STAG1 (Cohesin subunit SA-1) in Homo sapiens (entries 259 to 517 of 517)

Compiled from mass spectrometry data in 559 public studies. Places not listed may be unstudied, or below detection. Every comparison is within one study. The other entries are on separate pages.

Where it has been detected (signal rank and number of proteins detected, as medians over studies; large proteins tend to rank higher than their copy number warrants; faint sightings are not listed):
  pericytes (Homo sapiens with Human immunodeficiency virus 1 with Severe acute respiratory syndrome coronavirus 2) | no. 3300 of 6500 (1 study)
  MDA-MB-468 cells | no. 3400 of 6700 (3 studies, 2200 to 3700)
  iPSC-derived cardiomyocytes | no. 3300 of 6400 (4 studies, 2900 to 3600)
  cancer cell lines | no. 3500 of 6900 (2 studies, 3100 to 3900)
  pelvis bone marrow | no. 3100 of 5500 (1 study)
  pericytes (Homo sapiens with Severe acute respiratory syndrome coronavirus 2) | no. 3400 of 6500 (1 study)
  PSN1 cells | no. 3900 of 8900 (1 study)
  prostate cancer cells | no. 3800 of 8400 (2 studies, 3400 to 4200)
  intestinal organoid monolayers (Homo sapiens with microbial community) | no. 3300 of 6300 (1 study)
  PeTa cells | no. 2500 of 3700 (1 study)
  exocrine pancreas | no. 3500 of 6700 (1 study)
  mammary xenograft tumor (Homo sapiens with Mus musculus) | no. 3800 of 8100 (1 study)
  MOLM-13 cells | no. 3700 of 7600 (2 studies, 3100 to 4200)
  U-937 cells | no. 3400 of 6400 (3 studies, 2100 to 3800)
  bladder cancer cell lines | no. 2900 of 4900 (1 study)
  HepG2 cells | no. 3600 of 7400 (14 studies, middle half 2900 to 4100)
  skull | no. 3000 of 5100 (1 study)
  BT-474 cells | no. 3200 of 5800 (4 studies, 2300 to 3900)
  U-87 MG cells | no. 3800 of 7900 (2 studies, 3200 to 4300)
  BE(2)-C cells | no. 3700 of 7400 (1 study)
  Ramos cells | no. 2900 of 4500 (3 studies, 1600 to 3100)
  HEK293T cells | no. 3800 of 7800 (11 studies, middle half 3100 to 3900)
  T cells | no. 3100 of 5100 (3 studies, 2700 to 3700)
  HAP1 cells | no. 3600 of 7200 (8 studies, middle half 3000 to 4000)
  cortical organoids | no. 3000 of 4900 (1 study)
  lentoid bodies | no. 4000 of 8700 (1 study)
  CHME3 cells | no. 2600 of 3800 (1 study)
  mesenchymal stem cells | no. 3600 of 6900 (2 studies, 2700 to 4500)
  K562 cells | no. 3700 of 7200 (10 studies, middle half 2800 to 4300)
  pancreas | no. 3200 of 5400 (2 studies)
  OCI-AML3 cells | no. 3100 of 5200 (2 studies, 2900 to 3300)
  articular chondrocytes | no. 3700 of 7200 (1 study)
  NCI-H1568 cells | no. 3700 of 7200 (1 study)
  SET-2 cells | no. 3400 of 5900 (1 study)
  MEG-01 cells | no. 3800 of 7400 (1 study)
  liver | no. 3200 of 5200 (4 studies, 2700 to 4300)
  Huh1 cells | no. 3400 of 5900 (2 studies, 1800 to 5000)
  MCF10A cells | no. 3700 of 7200 (5 studies, 2500 to 4700)
  GAMG cells | no. 3700 of 7000 (2 studies)
  HaCaT cells (Homo sapiens with Human alphaherpesvirus 1) | no. 3600 of 6600 (1 study)
  A549 cells (Homo sapiens with Influenza A virus) | no. 4100 of 8800 (2 studies, 3900 to 4300)
  RC-K8 cells | no. 3900 of 7800 (1 study)
  mobilized peripheral blood CD34+ cells | no. 4000 of 8300 (1 study)
  A549 cells | no. 3800 of 7200 (11 studies, middle half 3400 to 4200)
  iPSC-derived endothelial cells | no. 3600 of 6700 (1 study)
  SaOS-2 cells | no. 3700 of 7000 (1 study)
  HCT116 cells | no. 3700 of 6700 (16 studies, middle half 2800 to 4100)
  prostate cancer organoids | no. 3800 of 7100 (1 study)
  AML cells | no. 3400 of 5800 (2 studies, 3200 to 3700)
  GSC456 glioblastoma stem cells | no. 3700 of 7000 (1 study)
  PEO1 cells | no. 3500 of 6300 (1 study)
  gastric cancer cell lines | no. 3900 of 7500 (1 study)
  metastatic pancreatic ductal adenocarcinoma tumor | no. 3700 of 7000 (1 study)
  A549 cells (Homo sapiens with Human adenovirus C serotype 5) | no. 3400 of 5600 (1 study)
  MelJuSo cells | no. 3200 of 5000 (2 studies, 2300 to 4100)
  valve interstitial cells | no. 3900 of 7600 (1 study)
  H460 cells | no. 3600 of 6500 (1 study)
  LS1034 cells | no. 4000 of 7900 (1 study)
  iPSC-derived astrocytes (Homo sapiens with JC polyomavirus) | no. 3900 of 7600 (1 study)
  retinal pigment epithelium | no. 3800 of 7100 (1 study)
  ERα-CALUX cells | no. 3100 of 4700 (1 study)
  A549-hACE2 cells | no. 3700 of 6700 (1 study)
  NT2-D1 cells | no. 3200 of 5000 (1 study)
  SK-N-BE(2) cells (Homo sapiens with Human alphaherpesvirus 3) | no. 3400 of 5600 (1 study)
  kidney tubular epithelial cells | no. 4400 of 9200 (1 study)
  HEK293T cells (Homo sapiens with Severe acute respiratory syndrome coronavirus 2) | no. 3300 of 5200 (1 study)
  placenta barrier model | no. 3900 of 7000 (1 study)
  skull bone marrow | no. 3000 of 4300 (1 study)
  colon | no. 3500 of 5600 (2 studies, 2900 to 4000)
  A549-hACE2 cells (Homo sapiens with Severe acute respiratory syndrome coronavirus 2) | no. 3800 of 6700 (1 study)
  Panc 10.05 cells | no. 3400 of 5500 (1 study)
  KMS-34 cells | no. 3200 of 4700 (1 study)
  Capan-2 cells | no. 3300 of 4900 (1 study)
  MIA PaCa-2 cells | no. 3800 of 6500 (6 studies, 3200 to 4500)
  PNT1A cells | no. 3400 of 5300 (1 study)
  cardiac organoids | no. 3400 of 5100 (2 studies, 2300 to 4400)
  Jurkat cells | no. 3900 of 6800 (9 studies, middle half 3200 to 4000)
  patient-derived tumoroids | no. 3800 of 6600 (1 study)
  A549 cells (Homo sapiens with Simian adenovirus Y25 with Severe acute respiratory syndrome coronavirus 2) | no. 3800 of 6400 (1 study)
  head and neck squamous cell carcinoma tumor | no. 4500 of 9200 (1 study)
  kidney tubules | no. 3300 of 5000 (1 study)
  neutrophils | no. 3400 of 5000 (1 study)
  endothelial colony forming cells | no. 4300 of 8300 (1 study)
  vertebra bone marrow | no. 3500 of 5400 (1 study)
  monocyte-derived macrophages | no. 3800 of 6200 (2 studies, 3500 to 4100)
  HPAC cells | no. 3800 of 6100 (1 study)
  LNCaP cells | no. 4500 of 8800 (1 study)
  HEK293 cells | no. 4100 of 7200 (19 studies, middle half 2700 to 4800)
  A549 cells (Homo sapiens with Influenza B virus) | no. 3500 of 5300 (1 study)
  NCI-H2030 cells | no. 4300 of 7900 (1 study)
  colorectal tumor | no. 4400 of 8000 (2 studies, 2900 to 5800)
  leukemic stem/progenitor cells | no. 4300 of 7800 (1 study)
  DU145 cells | no. 3800 of 6200 (2 studies, 3600 to 4100)
  EGI-1 cells | no. 3700 of 5800 (1 study)
  pleura | no. 3600 of 5500 (1 study)
  U1 cells (Homo sapiens with Human immunodeficiency virus 1) | no. 3900 of 6400 (1 study)
  HMy2.C1R cells | no. 4300 of 7700 (1 study)
  PC-3 cells | no. 4700 of 9000 (1 study)
  SNU-387 cells | no. 3900 of 6300 (2 studies, 2900 to 5000)
  UT-7 cells | no. 3800 of 5900 (1 study)
  intestinal epithelial cell monolayers | no. 3700 of 5500 (1 study)
  iPSC-derived myoblasts | no. 3800 of 5700 (1 study)
  ovarian tumor | no. 4300 of 7300 (3 studies, 4200 to 4400)
  organotypic epidermis | no. 4100 of 6700 (1 study)
  brain | no. 4000 of 6300 (1 study)
  U251 cells | no. 4100 of 6600 (2 studies, 3100 to 5100)
  glioblastoma cells | no. 4700 of 8700 (2 studies, 2800 to 6500)
  OV81.2 cells | no. 4300 of 7200 (1 study)
  Panc-1 cells | no. 4200 of 6800 (4 studies, 2400 to 5100)
  SW620 cells | no. 4100 of 6800 (3 studies, 3700 to 4100)
  anterior lens capsule | no. 3700 of 5500 (1 study)
  kidney cortex | no. 4000 of 6200 (1 study)
  SIG-M5 cells | no. 3900 of 5800 (1 study)
  cultured adipocytes | no. 3900 of 6000 (1 study)
  dermal fibroblasts | no. 4300 of 7200 (2 studies, 4100 to 4600)
  luminal progenitor cells | no. 3900 of 5800 (1 study)
  KM12SM cells | no. 4200 of 6700 (1 study)
  granulosa cells | no. 3900 of 5700 (1 study)
  transplanted colon organoids | no. 4300 of 6700 (1 study)
  H441 cells | no. 4600 of 7700 (2 studies, 4500 to 4700)
  BT-20 cells | no. 4700 of 8100 (1 study)
  enteroids | no. 4200 of 6300 (1 study)
  umbilical vein endothelial cells | no. 4000 of 5900 (3 studies, 380 to 4600)
  SK-MEL-2 cells | no. 4200 of 6600 (1 study)
  synovial fibroblasts | no. 4100 of 6000 (1 study)
  K029A cells | no. 4300 of 6600 (1 study)
  NCI-H1975 cells | no. 4700 of 7900 (1 study)
  liver sinusoidal endothelial cells | no. 4400 of 6800 (1 study)
  esophagus | no. 4100 of 5900 (2 studies, 4000 to 4200)
  KM12C cells | no. 4400 of 6800 (1 study)
  HCCLM3 cells | no. 4100 of 5800 (1 study)
  VL-17A cells | no. 4200 of 6100 (1 study)
  lymphoma cell lines | no. 5100 of 9100 (1 study)
  germinal vesicle oocytes | no. 4200 of 6000 (1 study)
  A2780 cells | no. 4700 of 7600 (2 studies)
  liver metastasis | no. 4600 of 7000 (1 study)
  iPSC-derived macrophages | no. 5300 of 9100 (1 study)
  AC16 cells | no. 4500 of 6500 (2 studies, 4300 to 4600)
  colon organoids | no. 4800 of 7500 (1 study)
  HEK293 Flp-In cells | no. 5300 of 8400 (1 study)
  cholangiocytes | no. 5200 of 7500 (1 study)

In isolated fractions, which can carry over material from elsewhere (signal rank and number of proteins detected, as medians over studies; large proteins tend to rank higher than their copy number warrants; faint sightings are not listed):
  RPE1 cells, chromatin | no. 420 of 4600 (1 study)
  Huh7 cells, nucleus | no. 510 of 4200 (1 study)
  pancreatic cancer cell lines, nucleus | no. 520 of 2800 (1 study)
  U2OS cells, chromatin | no. 600 of 3600 (2 studies, 420 to 780)
  HEK293 cells, chromatin | no. 680 of 4500 (1 study)
  fibroblasts, nucleus (Homo sapiens with Murine respirovirus) | no. 840 of 6600 (1 study)
  fibroblasts, nucleus | no. 880 of 6600 (1 study)
  NCI-H358 tumoroids, extracellular matrix extract | no. 570 of 2500 (1 study)
  foreskin fibroblasts, nucleus | no. 1100 of 4500 (1 study)
  iPSC-derived cardiac fibroblast matrix, decellularized extracellular matrix | no. 1500 of 5700 (1 study)
  glioblastoma cells, mitochondria-associated membranes | no. 2000 of 7500 (1 study)

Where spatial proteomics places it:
  nucleus | NCI-H1568 cells, NCI-H1975 cells, NCI-H2009 cells, NCI-H727 cells, HEK293 cells, SGBS preadipocytes
  chromatin | U2OS cells, A549 cells
  nucleus, including speckles | HCC827 cells, MCF7 cells, NCI-H322 cells, U251 cells

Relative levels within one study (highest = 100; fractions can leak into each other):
  HCC1599 cells 100, MDA-MB-453 cells 64, MDA-MB-231 cells 59, MDA-MB-468 cells 57, down to HCC1937 cells 34
  Kupffer cells 100, liver sinusoidal endothelial cells 24, hepatic stellate cells 18, hepatocytes 17
  HT-29 cells 100, RKO cells 90, induced pluripotent stem cells 56
  KG-1a cells 100, SKM-1 cells 100, OCI-AML5 cells 85, THP-1 cells 77, down to SIG-M5 cells 25
  RPMI-7951 cells 100, A375 cells 63, SK-MEL-1 cells 56, SH-4 cells 56, down to SK-MEL-3 cells 40
  induced pluripotent stem cells 100, iPSC-derived endothelial cells 28, HUVEC 27
  stromal vascular fraction 100, white adipose tissue 46, adipocytes 26
  BLM cells 100, MCF7 cells 89, LPS141 cells 78, SK-MEL-147 cells 73, down to K562 cells 37
  SW1990 cells 100, Panc 10.05 cells 56, PANC-1 cells 54, HPAC cells 51, down to AsPC-1 cells 15
  fractions of neural stem cells: nucleus 100, whole 46, cytosol 29
  MOLM-16 cells 100, NOMO-1 cells 69, K562 cells 14

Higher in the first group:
  embryoid bodies differentiated from human hi12 iPSCs vs human hi12 induced pluripotent stem cells | embryoid bodies vs iPSCs | 1.4-fold (n=3)
  human HEK293T cells | chronic heat stress 39 °C for 1 day vs 37 °C, wild type | 2.5-fold (n=3)
  human HepG2 cells | simvastatin (25 µM, 48 h) vs vehicle control | quantified only in simvastatin (n=3, technical repeats)
  human hiPSC-derived Ngn2-induced neurons vs human hiPSCs | Ngn2-induced neurons (18 days) vs hiPSCs | 1.7-fold (n=2)
  human induced pluripotent stem cells 201B7 vs human dermal fibroblasts HDF1388 in culture | iPSC 201B7 vs parental dermal fibroblasts | 3-fold (n=3)
  human KOLF2.1J iPSCs differentiated into neurons in culture | day 3 of neuronal differentiation vs undifferentiated iPSCs | 2.3-fold (n=5)
  human KOLF2.1J iPSCs differentiated into neurons in culture | day 7 of neuronal differentiation vs undifferentiated iPSCs | 1.9-fold (n=5)
  human Ff-I01 iPSCs differentiated into hepatocyte-like cells in 2D culture | day 11 of differentiation vs day 0 iPSCs | 1.4-fold (n=3)
  human Ff-I01 iPSCs differentiated into hepatocyte-like cells in 2D culture | day 13 of differentiation vs day 0 iPSCs | 1.4-fold (n=3)
  human K029A melanoma cells | chronic BRAF-inhibitor resistant vs parental, both DMSO-treated | 1.4-fold (n=3)
  liver tissue from patients with hepatocellular carcinoma | hepatocellular carcinoma tumor vs adjacent non-tumor tissue | 1.8-fold (n=124)
  early-stage non-small cell lung cancer tumours | large cell neuroendocrine carcinoma vs adenocarcinoma | 1.4-fold (n=10)
  human RD embryonal rhabdomyosarcoma cells | STAU1 knockdown vs control | 1.7-fold (n=3)
  human pluripotent stem cells differentiating into cerebral organoids | 4 days vs 0 min of differentiation | 1.4-fold (n=4)
  human pluripotent stem cells differentiating into cerebral organoids | 8 days vs 0 min of differentiation | 1.5-fold (n=4)
  human THP-1 cells | Semliki Forest virus infection vs mock | 1.6-fold (n=4)

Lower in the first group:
  human 1BR3-hTERT immortalized fibroblasts | 6 Gy irradiation (48 h) vs untreated, in PBRM1 knockout cells | 1.4-fold (n=2)
  human 22Rv1 prostate cancer cells | PeS-9 (4 µM, 48 h) vs DMSO vehicle | 4.3-fold (n=3)
  human A549 lung adenocarcinoma cells | bleomycin (60 ug/mL, 72 h) vs DMSO control | 1.6-fold (n=5)
  primary B cells isolated from human peripheral blood and cultured | EBV infection (2 days) vs uninfected | 1.6-fold (n=3)
  primary B cells isolated from human peripheral blood and cultured | EBV infection (4 days) vs uninfected | 2.5-fold (n=3)
  primary B cells isolated from human peripheral blood and cultured | EBV infection (7 days) vs uninfected | 2.7-fold (n=3)
  primary B cells isolated from human peripheral blood and cultured | EBV infection (14 days) vs uninfected | 2.6-fold (n=3)
  primary B cells isolated from human peripheral blood and cultured | EBV infection (28 days) vs uninfected | 2.4-fold (n=3)
  10-week cortical organoids differentiated from human induced pluripotent stem cells vs human induced pluripotent stem cells (UCLiOO017-A-1 line) | cortical organoids (BrainPhys medium) vs undifferentiated iPSCs | 2.1-fold (n=3)
  conditioned medium of human DiFi colorectal cancer cells | 3D bioreactor vs 2D plate culture, exomeres | quantified only in Exomere 2D (n=3)
  conditioned medium of human DiFi colorectal cancer cells | 3D bioreactor vs 2D plate culture, supermeres | quantified only in Supermere 2D (n=3)
  human H9 embryonic stem cells grown on Matrigel after passage on mouse feeder fibroblasts | DAP5 shRNA knockdown vs non-targeting shRNA | 2.5-fold (n=4)
  pan-cytokeratin-positive keratinocytes laser-microdissected from FFPE skin biopsies of people | toxic epidermal necrolysis vs healthy skin | 1.8-fold (n=5)
  human EW-7 Ewing sarcoma cells with doxycycline-inducible EWSR1-FLI1 shRNA | doxycycline-induced EWSR1-FLI1 knockdown vs untreated | 1.7-fold (n=3)
  human HEK293T cells | cysteine-free medium vs complete medium (24 h) | 2.2-fold (n=4)
  CD34-positive hematopoietic stem cells from mobilized peripheral blood of healthy donors, expanded in vitro | 14 days on 3D PDMS scaffolds vs day 0 | 1.5-fold (n=4)
  human HT-1080 cells | PSTK knockout vs wild type, both treated with BSO | 1.6-fold (n=5)
  NP-40-insoluble fraction of human IMR90 lung fibroblasts | replicative senescent vs proliferative | 1.8-fold (n=4)
  NP-40-insoluble fraction of human IMR90 lung fibroblasts | replicative senescent vs proliferative, both ATP-supplemented | 1.5-fold (n=4)
  proliferative early-passage human IMR90 lung fibroblasts | Inflachromene (5 days) vs untreated | 2.1-fold (n=3)
  proliferative early-passage human IMR90 lung fibroblasts | hydrogen peroxide (2 h, lysed 24 h later) vs untreated | 1.6-fold (n=3)
  H9 human embryonic stem cells differentiating into induced neurons by NGN2 induction | day 8 vs day 0 of neuronal differentiation | 1.4-fold (n=2)
  human iPSC-derived endothelial cells vs human induced pluripotent stem cells | iPSC-derived endothelial cells (day 21) vs undifferentiated iPSCs | 3.4-fold (n=3)
  human KOLF2.1J iPSCs differentiated into neurons in culture | day 28 of neuronal differentiation vs undifferentiated iPSCs | 1.6-fold (n=5)
  fresh-frozen tumour tissue from patients with liver or bile duct cancers | hepatocellular carcinoma vs intrahepatic cholangiocarcinoma on normal liver | 3-fold (n=6)
  human LNCaP prostate cancer cells vs human RWPE-1 benign prostate epithelial cells | LNCaP prostate cancer cells vs benign RWPE-1 cells, both in MEM | 2.6-fold (n=3)
  human MDA-MB-231 breast cancer cells | palbociclib (7 days) vs DMSO, in serum-containing medium | 1.7-fold (n=2)
  human MDA-MB-231 breast cancer cells | palbociclib (7 days) vs DMSO, serum-free medium for the last 24 h | 1.7-fold (n=3)
  human OVCAR3 ovarian cancer cells | wheldone (1 µM, 24 h) vs DMSO | 1.5-fold (n=3)
  human PANC-1 pancreatic cancer cells | RMC-7977 (168 h) vs DMSO | 1.7-fold (n=3)
  human PC3 prostate cancer cells vs human RWPE-1 benign prostate epithelial cells | PC3 prostate cancer cells vs benign RWPE-1 cells, both in MEM | 2.8-fold (n=3)
  human ReNcell neural stem cells differentiated into neurons | day 18 vs day 0 of neuronal induction, 2D culture | 1.4-fold (n=2)
  human SH-SY5Y neuroblastoma cells | differentiation for 10 days vs undifferentiated, wild type | 2.4-fold (n=3)
  human UM-Chor1 chordoma cells expressing Cas9 | TBXT-inhibiting DARPin D4 vs control DARPin E3_5, both with non-targeting sgRNA | 1.8-fold (n=3)
  human UM-Chor1 chordoma cells expressing Cas9 | TBXT-inhibiting DARPin D4 vs control DARPin E3_5, both with IGFBP3 knockout | 1.6-fold (n=3)
  tissue-engineered human veins | reconditioning with whole blood vs decellularized | 1.3-fold (n=15)
  human WI-38 fibroblast cells | aging vs control | 2.6-fold

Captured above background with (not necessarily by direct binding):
  streptavidin pull-downs of biotinylated proteins from human A375 melanoma cells expressing TurboID-HMGB2 vs streptavidin pull-downs of biotinylated proteins from human A375 melanoma cells expressing nuclear-localized TurboID | TurboID-HMGB2 pull-down vs nuclear-localized TurboID control | 2.3-fold (n=3)
  anti-GFP pull-downs from human HEK293T cells transiently expressing split-Venus fragments | FAM134C homodimer pull-down vs Venus fragments alone | quantified only in FAM134C homodimer (n=3)
  streptavidin pull-downs of biotinylated proteins from human HEK293T cells expressing miniTurbo fusions | MAFG miniTurbo pull-down (DMSO) vs NLS-miniTurbo control | quantified only in MAFG DMSO (n=2)
  immunoprecipitates from human JJN3 myeloma cells | anti-DCAF1 pull-down vs IgG pull-down, VPR08 (150)-treated cells | 2.5-fold (n=3)
  streptavidin pull-downs of biotinylated proteins from human MRC-5/hTERT lung fibroblasts expressing TurboID fusions | IRF9-TurboID vs TurboID-GFP, both with IFN-α2 for 20 min | quantified only in IRF9 20 min (n=3)
  neutravidin pull-downs of biotinylated proteins from human NB4 cells expressing BirA ligase | C/EBPα p42-BirA vs BirA alone | 3.6-fold (n=8)
  neutravidin pull-downs of biotinylated proteins from human NB4 cells expressing BirA ligase | C/EBPα p30-BirA vs BirA alone | 4-fold (n=4)
  streptavidin pull-downs from human U2OS Flp-In T-REx cells expressing TurboID fusions, induced with tetracycline for 24 h | TurboID-TAp53β pull-down vs TurboID alone | 12-fold (n=3)
  streptavidin pull-downs from human U2OS Flp-In T-REx cells expressing TurboID fusions, induced with tetracycline for 24 h | TurboID-Δ133p53α pull-down vs TurboID alone | 5.9-fold (n=3)
  streptavidin pull-downs from human U2OS Flp-In T-REx cells expressing TurboID fusions, induced with tetracycline for 24 h | TurboID-Δ133p53β pull-down vs TurboID alone | 3.7-fold (n=3)
  streptavidin pull-downs from human U2OS Flp-In T-REx cells expressing TurboID fusions, induced with tetracycline for 24 h | TurboID-Δ40p53α pull-down vs TurboID alone | 14-fold (n=3)

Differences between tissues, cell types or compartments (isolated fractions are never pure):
  Homo sapiens | primary adipocytes vs stromal vascular fraction | 3.8-fold lower (n=7)
  Homo sapiens | blood outgrowth endothelial cells vs umbilical vein endothelial cells, both untreated | 2.3-fold lower (n=3)
  Homo sapiens CD4+ T cells | nucleus vs cytosol, resting cells | 11-fold higher (n=3)
  cortical brain tissue of healthy adult humans | isolated cerebral vessels vs bulk cortical tissue | 6.7-fold higher (n=4)
  conditioned medium of human DiFi colorectal cancer cells | exomeres vs extracellular vesicle pellet, 2D culture | 18-fold higher (n=3)
  conditioned medium of human DiFi colorectal cancer cells | supermeres vs extracellular vesicle pellet, 2D culture | 22-fold higher (n=3)
  Homo sapiens | fibroblasts vs iPSCs | 1.4-fold higher (n=3)
  Homo sapiens foreskin fibroblasts | nuclear vs cytoplasmic fraction, mock-infected | 25-fold higher (n=3)
  Homo sapiens HEK293F cells | nuclear fraction vs cytoplasmic fraction | quantified only in nucleus input (n=4)
  human HEK293T cells expressing cleavable epitope-tagged REEP5 | microsomes vs cell lysate | 1.7-fold lower (n=3)
  Homo sapiens | HLE cells vs PH5CH hepatocytes | 2.3-fold lower (n=3)
  Homo sapiens | HT-29 cells vs iPSCs | 1.7-fold higher (n=3)
  Homo sapiens | HUVECs vs iPSCs | 3.5-fold lower (n=3)
  Homo sapiens iPSC-derived cortical neurons | neurites vs somata, wild-type ZNF804A | 3.5-fold lower (n=5)
  sorted cells of the IDH1-mutant astrocytoma-derived line LGG275 after growth factor withdrawal | CD44-negative GLAST-negative oligodendrocyte-like cells vs CD44-positive GLAST-positive astrocyte-like cells | 1.8-fold higher (n=3)
  human neural stem cells | nucleus vs whole cell input | 2.1-fold higher (n=4)
  human neural stem cells | nucleus vs cytosol | 3.4-fold higher (n=4)
  Homo sapiens | RKO cells vs iPSCs | 1.6-fold higher (n=3)
  Homo sapiens | whole adipose tissue vs stromal vascular fraction | 2.1-fold lower (n=7)

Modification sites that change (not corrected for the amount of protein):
  S1093 phosphorylation (Q8WVM7): human retinal pigment epithelial cells | okadaic acid vs untreated | 2-fold higher (n=3)
  S20 phosphorylation (Q8WVM7): human 59M ovarian cancer cells | CT45 siRNA vs control siRNA, untreated | 1.7-fold lower (n=4)
  S20 phosphorylation (Q8WVM7): differentiated human SGBS adipocytes at day 12 vs human SGBS preadipocytes | differentiated adipocytes (solvent) vs preadipocytes | 2.1-fold higher (n=4)
  S24 phosphorylation (Q8WVM7): human 59M ovarian cancer cells | CT45 siRNA vs control siRNA, untreated | 1.7-fold lower (n=4)
  S24 phosphorylation (Q8WVM7): human OVCAR5 ovarian cancer cells | cisplatin for 24 h vs untreated, V5 control cells | 1.8-fold higher (n=4)
  S24 phosphorylation (Q8WVM7): human OVCAR5 ovarian cancer cells | cisplatin for 24 h vs untreated, V5-CT45 cells | 1.7-fold higher (n=4)
  S24 phosphorylation (Q8WVM7): differentiated human SGBS adipocytes at day 12 vs human SGBS preadipocytes | differentiated adipocytes (solvent) vs preadipocytes | 2.9-fold higher (n=4)
  T1108 phosphorylation (Q8WVM7): human cardiac myocytes (HCM) in culture | 10% serum (10 min) vs untreated | 2.9-fold higher (n=4)
  T1108 phosphorylation (Q8WVM7): human DLD-1 cells | 10% serum (10 min) vs untreated | 2.6-fold higher (n=4)
  T1108 phosphorylation (Q8WVM7): human ML-1 cells | 10% serum (10 min) vs untreated | 2.5-fold higher (n=4)